# Atp1a2 (Sodium/potassium-transporting ATPase subunit alpha-2), Mus musculus

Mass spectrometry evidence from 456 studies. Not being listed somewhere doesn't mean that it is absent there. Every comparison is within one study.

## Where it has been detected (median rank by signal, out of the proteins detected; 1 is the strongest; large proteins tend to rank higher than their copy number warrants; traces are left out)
ventral tegmental area  #2 of 3200 (1 study)
mixed forebrain culture  #8 of 3300 (1 study)
cerebellum  #10 of 3500 (12 studies, middle half 8 to 54)
suprachiasmatic nucleus  #8 of 1500 (1 study)
hippocampal slice culture  #9 of 1800 (1 study)
circle of Willis  #15 of 4000 (1 study)
spinal cord  #23 of 3300 (6 studies, 5 to 57)
hypothalamus  #26 of 3900 (9 studies, middle half 9 to 68)
olfactory bulb  #26 of 3600 (3 studies, 20 to 190)
thalamus  #32 of 5200 (2 studies, 27 to 38)
astrocytes  #47 of 6800 (2 studies, 14 to 80)
cerebral microvessels  #28 of 2300 (1 study)
midbrain  #43 of 5100 (1 study)
kidney glomerulus  #58 of 8800 (1 study)
brain  #45 of 4300 (47 studies, middle half 20 to 81)
brainstem  #50 of 5000 (2 studies, 24 to 75)
medial prefrontal cortex  #35 of 2400 (1 study)
cerebral cortex  #49 of 4500 (15 studies, middle half 14 to 81)
forebrain  #54 of 4700 (2 studies, 25 to 84)
hippocampal graft (Homo sapiens with Mus musculus)  #72 of 7600 (1 study)
medial forebrain bundle  #32 of 1500 (1 study)
prefrontal cortex  #62 of 5600 (4 studies, 7 to 95)
diaphragm  #66 of 6100 (1 study)
ventral mesencephalon  #36 of 1500 (1 study)
flexor digitorum brevis muscle  #41 of 1700 (1 study)
hippocampus  #68 of 4100 (48 studies, middle half 42 to 120)
cortical cultures  #75 of 4200 (1 study)
cortical GFP-negative cells  #76 of 3900 (2 studies, 49 to 100)
striatum  #86 of 4700 (11 studies, middle half 43 to 100)
frontal cortex  #83 of 4200 (3 studies, 24 to 87)
dentate gyrus  #80 of 3800 (2 studies, 64 to 96)
nucleus accumbens  #57 of 1700 (4 studies, 18 to 98)
motor cortex  #69 of 2100 (1 study)
cortex  #83 of 2500 (5 studies, 26 to 93)
cortical cultures (Mus musculus with Human alphaherpesvirus 1)  #110 of 4100 (1 study)
corpus callosum  #130 of 5100 (2 studies, 98 to 160)
Purkinje cells  #99 of 2600 (1 study)
caudate putamen  #77 of 1500 (1 study)
muscle  #94 of 2200 (2 studies, 58 to 130)
cortical astrocytes  #170 of 6500 (1 study)
cortico-hippocampal neurons  #140 of 3800 (1 study)
brain endothelial cells  #150 of 4300 (5 studies, 56 to 400)
dorsal root ganglion  #200 of 7600 (2 studies, 17 to 380)
thoracic aorta  #220 of 7900 (1 study)
skeletal muscle fibers  #96 of 1500 (3 studies, 71 to 220)
middle cerebral artery  #88 of 1100 (1 study)
hippocampal CA pyramidal cell layer  #190 of 3800 (1 study)
quadriceps muscle  #180 of 3100 (3 studies, 65 to 280)
rectus femoris muscle  #160 of 2700 (1 study)
spinal cord stem cell cultures  #230 of 4900 (1 study)
spinal cord macrophages  #310 of 8400 (1 study)
plantaris muscle  #59 of 300 (1 study)
triceps brachii muscle  #160 of 2000 (1 study)
skeletal muscle  #210 of 3200 (17 studies, middle half 170 to 260)
tibialis anterior muscle  #180 of 1900 (4 studies, 110 to 400)
extensor digitorum longus muscle  #240 of 3400 (2 studies, 61 to 420)
soleus muscle  #210 of 2700 (9 studies, middle half 140 to 340)
microglia  #320 of 6000 (9 studies, middle half 150 to 380)
dentate gyrus granule cell layer  #260 of 3700 (1 study)
gastrocnemius muscle  #200 of 2300 (8 studies, middle half 170 to 230)
adipose tissue  #340 of 6500 (1 study)
muscle-tendon junction  #260 of 3400 (1 study)
brown adipose tissue  #270 of 3300 (11 studies, middle half 190 to 450)
thymus  #420 of 7900 (2 studies, 380 to 460)
hippocampal neurons  #410 of 7300 (2 studies, 370 to 450)
subcutaneous adipose tissue  #380 of 6200 (2 studies, 160 to 610)
neural stem cells  #310 of 4000 (3 studies, 140 to 5700)
J774A.1 cells (Mus musculus with Mycobacterium smegmatis)  #110 of 430 (1 study)
aortic root  #260 of 2400 (1 study)
neural retina  #440 of 6200 (2 studies, 28 to 840)
J774A.1 cells  #120 of 430 (1 study)
visceral adipose tissue  #460 of 6300 (2 studies, 160 to 750)
left ventricle  #410 of 4700 (6 studies, 220 to 600)
right ventricle  #450 of 4800 (4 studies, 210 to 580)
heart left ventricle  #430 of 4200 (5 studies, 200 to 1200)
cardiomyocytes  #310 of 1800 (3 studies, 100 to 340)
sciatic nerve  #420 of 3300 (3 studies, 100 to 830)
cultured microglia  #640 of 7000 (1 study)
heart  #500 of 3500 (32 studies, middle half 370 to 750)
forebrain excitatory neurons  #580 of 4700 (1 study)
left atrium  #620 of 5300 (2 studies, 410 to 830)
colon  #780 of 8200 (4 studies, 130 to 4000)
superior mesenteric artery  #470 of 2400 (1 study)
right atrium  #710 of 5500 (2 studies, 420 to 1000)
gonadal adipose tissue  #800 of 6400 (1 study)
cerebrospinal fluid  #430 of 1800 (5 studies, 140 to 820)
tendon  #540 of 3000 (2 studies, 410 to 680)
cortical neurons  #710 of 4900 (7 studies, 370 to 3000)
neural progenitor cells  #650 of 4000 (2 studies, 330 to 970)
gonadal white adipocytes  #900 of 7600 (1 study)
inhibitory forebrain neurons  #640 of 3800 (1 study)
colon (Mus musculus with Citrobacter rodentium)  #720 of 4700 (1 study)
aorta  #740 of 4400 (3 studies, 680 to 1300)
heart infarct border zone  #620 of 2900 (1 study)
subcutaneous white adipose tissue  #960 of 5900 (2 studies, 780 to 1200)
C2C12 myotubes  #880 of 4700 (2 studies, 240 to 1500)
BV-2 cells  #1100 of 6200 (3 studies, 370 to 2500)
retina  #790 of 3100 (15 studies, middle half 590 to 1300)
bone marrow inflammatory monocytes  #1200 of 6700 (1 study)
primary neurons  #1400 of 9200 (1 study)
femur  #1200 of 6200 (1 study)
Th17 cells  #880 of 3100 (1 study)
rod photoreceptors  #570 of 1100 (1 study)
jejunum  #1600 of 7600 (2 studies, 360 to 2800)
epididymal white adipose tissue  #1200 of 4600 (4 studies, 1000 to 1400)
gonadal white adipose tissue  #590 of 1000 (1 study)
small cell lung cancer cells  #1400 of 5700 (1 study)
lung  #1500 of 6300 (11 studies, middle half 1000 to 1900)
cortical neurons (Mus musculus with West Nile virus)  #1400 of 4800 (1 study)
bone marrow  #1500 of 6200 (3 studies, 670 to 4800)
peripheral nerve  #1200 of 2900 (1 study)
stomach  #2000 of 7700 (3 studies, 2000 to 2400)
cultured hippocampal neurons  #1500 of 4400 (1 study)
pelvis  #2000 of 6100 (1 study)
embryonic cerebral cortex  #2100 of 6200 (2 studies, 670 to 3500)
cardiac outflow tract  #2100 of 6200 (1 study)
forearm bone  #2100 of 6400 (1 study)
back skin  #1600 of 3600 (1 study)
large intestine  #2300 of 7300 (1 study)
testis  #2400 of 7200 (5 studies, 1000 to 2800)
spleen  #2700 of 8500 (4 studies, 890 to 3700)
skin  #1500 of 2600 (3 studies, 250 to 1700)
intestine  #2800 of 8000 (1 study)
somites  #3000 of 7500 (1 study)
anterior presomitic mesoderm  #3200 of 7500 (1 study)
alveolar type 2 cells  #2300 of 3700 (1 study)
neocortex  #2800 of 5100 (1 study)
small intestine  #3300 of 6000 (2 studies, 2600 to 3900)
ovary  #3600 of 6900 (2 studies, 3100 to 4000)
posterior presomitic mesoderm  #3700 of 7400 (1 study)
primary myoblasts  #2900 of 4100 (1 study)
glomerulus  #4000 of 7400 (2 studies, 3800 to 4200)
kidney  #3600 of 5800 (4 studies, 3500 to 4500)
glomeruli  #4700 of 9700 (1 study)
embryo head  #4400 of 7400 (1 study)
pancreas  #5100 of 7900 (1 study)

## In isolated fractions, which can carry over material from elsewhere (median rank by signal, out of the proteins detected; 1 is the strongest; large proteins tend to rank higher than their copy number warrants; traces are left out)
brain, synaptic vesicles  #1 of 3100 (1 study)
brain, membranes  #3 of 3900 (3 studies, 2 to 14)
striatum synaptosomes, synaptosomes  #3 of 2500 (1 study)
cerebellum, synaptic membranes  #5 of 3000 (1 study)
inferior colliculus, synaptosome-enriched P2 fraction  #8 of 4700 (1 study)
striatum, synaptosomes  #9 of 4300 (2 studies, 2 to 16)
hippocampus, autophagic vesicles  #7 of 1800 (1 study)
brain, mitochondria  #8 of 2400 (3 studies, 7 to 36)
brain, synaptosomes  #13 of 1800 (1 study)
forebrain, integral membranes  #16 of 1900 (1 study)
cerebral cortex, synaptic fraction  #18 of 1700 (1 study)
cerebral cortex, synaptic membranes  #15 of 1100 (1 study)
cerebral cortex, synaptoneurosomes  #35 of 5500 (2 studies, 31 to 39)
brain, extracellular vesicles  #18 of 1300 (5 studies, 1 to 57)
brain, mitochondrial-derived vesicles  #10 of 330 (1 study)
striatum, synaptic membranes  #30 of 2700 (2 studies, 2 to 57)
hippocampus, synaptic membranes  #31 of 2900 (1 study)
striatum, crude synaptosomes  #17 of 830 (1 study)
hippocampus, P2 membrane fraction  #36 of 2900 (1 study)
cerebral cortex, synaptosomes  #60 of 6400 (2 studies, 30 to 90)
brain, synaptoneurosomes  #50 of 4300 (1 study)
spinal cord, insoluble fraction  #51 of 3800 (1 study)
bone marrow, membranes  #80 of 8900 (1 study)
hippocampus, synaptosomes  #54 of 3900 (6 studies, 2 to 98)
synaptosomes  #42 of 2300 (2 studies, 39 to 44)
hippocampus, FACS-sorted mossy fiber synaptosomes  #48 of 2400 (1 study)
brain and spinal cord, myelin  #70 of 4400 (1 study)
skeletal muscle, integral membranes  #37 of 1100 (1 study)
prefrontal cortex, synaptic membranes  #67 of 3100 (1 study)
striatum, extracellular vesicles  #60 of 790 (1 study)
brain, RNA-bound proteins (XRNAX)  #58 of 670 (1 study)
cerebral cortex, cytosol  #200 of 8200 (1 study)
gastrocnemius muscle, soluble fraction  #150 of 4300 (1 study)
skeletal muscle, soluble fraction  #150 of 3100 (1 study)
brain, amyloid plaques  #69 of 610 (1 study)
brain microvessels, microvascular fragments  #280 of 9100 (1 study)
hippocampus, cytosol  #330 of 7800 (1 study)
skeletal muscle, myofibrillar fraction  #130 of 1100 (1 study)
adipocytes, extracellular vesicles  #170 of 1800 (1 study)
cultured cancer cell lines, extracellular vesicles  #150 of 1400 (1 study)
heart, integral membranes  #140 of 1100 (1 study)
skeletal muscle, cytosol  #170 of 1500 (1 study)
brain, myelin  #130 of 640 (5 studies, 69 to 140)
heart, membranes  #320 of 3800 (2 studies, 230 to 410)
kidney, mitochondria  #210 of 1600 (1 study)
brown adipose tissue, mitochondria  #210 of 1200 (5 studies, 85 to 380)
triceps brachii muscle, myofibrillar fraction  #140 of 460 (1 study)
brown adipocytes, mitochondria  #370 of 3200 (1 study)
cortical neurons, membranes  #330 of 1900 (1 study)
skeletal muscle, mitochondria  #240 of 1000 (1 study)
skeletal muscle, insoluble fraction  #320 of 1800 (1 study)
heart left ventricle, soluble fraction  #480 of 3800 (1 study)
heart, mitochondria  #400 of 2500 (2 studies, 360 to 450)
cortical cultures, culture medium (Mus musculus with Human alphaherpesvirus 1)  #450 of 2600 (1 study)
striatum, synaptic mitochondria  #300 of 1000 (1 study)
retina outer nuclear layer, outer nuclear layer  #560 of 3200 (1 study)
heart, decellularized extracellular matrix  #540 of 2600 (1 study)
lung, extracellular vesicles  #560 of 2600 (1 study)
retina, membranes  #800 of 4200 (1 study)
frontal cortex, synaptosomes  #720 of 3100 (1 study)
retina photoreceptor segments, photoreceptor segments  #730 of 3000 (1 study)
tail tendon, soluble fraction  #700 of 2500 (1 study)
lung, nuclear extract  #1700 of 7400 (1 study)

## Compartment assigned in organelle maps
plasma membrane  cortical neurons

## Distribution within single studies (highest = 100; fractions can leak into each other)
left ventricle 100, right ventricle 78, left atrium 34, right atrium 25
cerebellum 100, telencephalon 57, skeletal muscle 50, liver 38, down to spleen 27
brain 100, kidney 7, liver 6
skeletal muscle 100, muscle-tendon junction 85, tendon 25
microglia 100, cultured microglia 49, BV-2 cells 20
brain 100, liver 11, kidney 9
brain 100, skeletal muscle 16, heart 4, subcutaneous white adipose tissue 4, down to large intestine 1
tectum 100, cerebellum 86, striatum 70, septum 58, down to olfactory bulb 50

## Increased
brain of C57BL/6J mice; 4 weeks vs 1 week of age: 5× (n=9)
crude mitochondrial fraction from brown adipose tissue of adult mice; cold (6 °C) for 7 days vs thermoneutrality (30 °C): 1.6× (n=3)
cultured dorsal root ganglion explants of adult wild-type mice; oxaliplatin (50 uM, 48 h) vs vehicle: 1.6× (n=4)
cortex of E15.5 mouse embryos; Yamanaka factor induction (i4F-NES) vs control: 1.7× (n=4)
mouse embryonic stem cell-derived gastruloids; 96 h vs 0 h: quantified only in 96 h (n=3)
mouse embryonic stem cell-derived gastruloids; 120 h vs 0 h: quantified only in 120 h (n=3)
neocortex lysate of CD-1 mice; P0 vs E17: 3.4× (n=3)
polysome fraction from neocortex of CD-1 mice; E17 vs E15.5: 2.4× (n=3)
retinas of young adult C57BL/6J mice raised in the dark until P28 then in cyclic light; rd10 retinal degeneration vs wild type: 1.6× (n=6)
sorted male germ cells from mouse testis; early diplotene vs late pachytene spermatocytes: quantified only in Early diplotene (n=3)

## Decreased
epididymal visceral white adipose tissue of mice; 8 weeks high-fat diet vs 8 weeks regular chow: 4.9× (n=5)
epididymal visceral white adipose tissue of mice; 4 weeks high-fat diet then 4 weeks chow vs 8 weeks regular chow: 2× (n=5)
medium conditioned for 24 h by gonadal white adipose tissue adipocytes from high-fat-diet-fed mice; medium from Atg7 knockout adipocytes vs medium from wild type adipocytes, both on high-fat diet: 2.7× (n=4)
heart of young mice; cardiac-specific Cox10 knockout vs wild type: 1.6× (n=5)
NP-40 soluble fraction of left ventricles of 14-17 week old mice; Rbm20 P635L knock-in vs wild type: 1.4× (n=6)
lung of adult C57BL/6J mice; bleomycin (21 days) vs PBS, in wild type: 1.4× (n=3)
retinas of adult mice treated ex vivo with phorbol ester (PMA); PKC-alpha knockout vs wild type, both treated with PMA: 1.6× (n=4)
right ventricle of mice; Pkp2 conditional knockout vs control: 1.4× (n=5)
right ventricle of adult mice; high-fat diet, L-NAME and chronic hypoxia vs standard chow diet: 1.7× (n=4)
right ventricle of adult mice; chronic hypoxia vs standard chow diet (normoxia): 1.5× (n=4)
sorted male germ cells from mouse testis; zygotene vs leptotene spermatocytes: 2.2× (n=3)
superior mesenteric artery of 14-week-old mice; smooth muscle-specific LRP1 knockout vs wild type: 1.9× (n=4)

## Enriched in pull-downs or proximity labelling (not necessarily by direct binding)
streptavidin pull-downs of biotinylated proteins from isolated cortical blood vessels of adult mice with astrocyte-specific AAV expression; astrocyte TurboID endfoot pull-down vs tdTomato control pull-down, both PBS-injected: 3.3× (n=3)
streptavidin pull-downs of biotinylated proteins from isolated cortical blood vessels of adult mice with astrocyte-specific AAV expression; astrocyte TurboID endfoot pull-down vs tdTomato control pull-down, both LPS-injected: 4.6× (n=3)
streptavidin pull-downs of biotin-tagged proteins from OT-1 CD8+ T cells on DNA tension probe surfaces presenting pMHC N4; lock-HRP conjugate vs unlinked lock and HRP mixture, on pMHC N4 probes: 3.2× (n=3)
streptavidin pull-downs from cortex of adult mice; Aldh1l1-TurboID astrocyte pull-down vs no-TurboID control pull-down: 3.8× (n=5)
anti-14-3-3θ pull-downs from cortex of 3-month-old mice vs rabbit IgG control pull-downs from cortex of 3-month-old mice; anti-14-3-3θ pull-down vs rabbit IgG pull-down in Cre control mice: 3× (n=12)
anti-DBT immunoprecipitates from heart lysates of mice; DBT antibody IP vs IgG IP, wild-type mice: quantified only in DBT IP WT (n=3)

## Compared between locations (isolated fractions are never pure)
Mus musculus brain; pericentric heterochromatin vs whole nuclei, brain: quantified only in brain nuclei (n=3)
Mus musculus; isolated brain endothelial cells vs full brain tissue: 2× lower (n=4)
Mus musculus; GFP-positive interneurons vs GFP-negative cells, both from sham mice: 3.7× lower (n=6)
Mus musculus; GFP-positive interneurons vs GFP-negative cells, both sham: 4× lower (n=6)
Mus musculus; cTECs vs mTECs: 2.7× lower (n=3)
Mus musculus; kidney vs brain: 14× lower (n=2)
Mus musculus; kidney vs brain: 11× lower (n=2)
heart tissue of mice; left atrium vs left ventricle: 2.9× lower (n=3)
Mus musculus; liver vs brain: 17× lower (n=2)
Mus musculus; liver vs brain: 9.4× lower (n=2)
Mus musculus; pDC vs cDC1: 1.8× higher (n=4)
Mus musculus; pDC vs cDC2: 1.9× higher (n=4)
heart tissue of mice; right atrium vs right ventricle: 3.1× lower (n=3)
Mus musculus; epithelial cell-enriched fraction vs whole jejunum tissue: 2.1× higher (n=9)
Mus musculus; telencephalon vs cerebellum: 1.7× lower (n=4)
soleus muscle of mice, dissected into parts; tendon vs central muscle: 4× lower (n=4)
soleus muscle of mice, dissected into parts; tendon vs muscle-tendon junction: 3.5× lower (n=4)

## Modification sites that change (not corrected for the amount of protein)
K658 lactylation (Q6PIE5): kidney of mice; severe AKI day 7 vs control: 1.6× lower (n=3)
S450 phosphorylation (Q6PIE5): striatum of mice; low dose SKF vs vehicle: quantified only in vehicle (n=4)
Y9 phosphorylation (Q6PIE5): mouse 3T3-L1 adipocytes differentiated in culture; TNF vs untreated, both insulin-stimulated: 2.6× lower (n=4)